## putative myosin regulatory light chain (TGGT1_315780) in Toxoplasma gondii

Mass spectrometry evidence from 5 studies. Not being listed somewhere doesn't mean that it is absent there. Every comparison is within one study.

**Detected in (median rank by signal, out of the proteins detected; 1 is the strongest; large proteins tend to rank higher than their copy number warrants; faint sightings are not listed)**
• tachyzoites  #1200 of 4400 (3 studies, 1100 to 1500)
• cultured cells  #1200 of 2600 (1 study)

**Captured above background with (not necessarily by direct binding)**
• MyoL-Ty pull-down vs control pull-down [anti-Ty immunoprecipitations from soluble lysate of Toxoplasma gondii tachyzoites]: 53× (n=3)